Mouse embryonic stem cells after 12 hours of mTOR inhibition versus untreated

Mouse E14 embryonic stem cells were treated for 12 hours with a chemical mTOR inhibitor, part of a time course in which the cells enter a paused, diapause-like state, and compared with untreated cells. mTOR complex 1 promotes growth by driving protein, nucleotide and lipid synthesis.

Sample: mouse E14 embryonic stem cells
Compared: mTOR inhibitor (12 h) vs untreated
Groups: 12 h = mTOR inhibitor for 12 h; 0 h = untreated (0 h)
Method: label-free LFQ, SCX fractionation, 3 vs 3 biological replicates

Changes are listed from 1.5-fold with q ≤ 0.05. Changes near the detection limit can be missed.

Of 4853 proteins compared, 4 were higher and 10 lower in “12 h” than in “0 h”.

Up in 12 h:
Hist1h2bp (Histone H2B type 1-P) [Q8CGP2]: 2.7x, 3/3 agree, q=0.02; Hmgb2 (High mobility group protein B2) [P30681]: 2x, 3/3 agree, q=0.02; Sumo2 (Small ubiquitin-related modifier 2) [P61957]: 1.8x, 3/3 agree, q=0.04; H3c2 (Histone H3.2) [P84228]: 1.8x, 3/3 agree, q=0.02.

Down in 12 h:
Ireb2 (Iron-responsive element-binding protein 2) [Q811J3]: 27x, 3/3 agree, q=0.0008; Odc1 (Ornithine decarboxylase) [P00860]: 5.9x, 3/3 agree, q=0.04; Riok2 (Serine/threonine-protein kinase RIO2) [Q9CQS5]: 2.7x, 3/3 agree, q=0.04; Pmm1 (Phosphomannomutase 1) [O35621]: 2.4x, 3/3 agree, q=0.04; Map1lc3b (Microtubule-associated protein 1 light chain 3 beta) [Q9CQV6]: 2.3x, 3/3 agree, q=0.04; Ube2c (Ubiquitin-conjugating enzyme E2 C) [Q9D1C1]: 2.1x, 3/3 agree, q=0.01; Ube2s (Ubiquitin-conjugating enzyme E2 S) [Q921J4]: 1.9x, 3/3 agree, q=0.04; Cdc34 (Ubiquitin-conjugating enzyme E2 R1) [Q8CFI2]: 1.9x, 3/3 agree, q=0.04; Acaca (Acetyl-CoA carboxylase 1) [Q5SWU9]: 1.7x, 3/3 agree, q=0.04; Csde1 (Cold shock domain-containing protein E1) [Q91W50]: 1.6x, 3/3 agree, q=0.04.

Iron-responsive element-binding protein 2 drops very sharply, alongside ornithine decarboxylase and the lipogenic enzyme acetyl-CoA carboxylase 1. Three ubiquitin-conjugating enzymes that work with the anaphase-promoting complex or SCF ligases (Ube2c, Ube2s, Cdc34) decline together, in line with slowing proliferation. Histones and Hmgb2 rise modestly.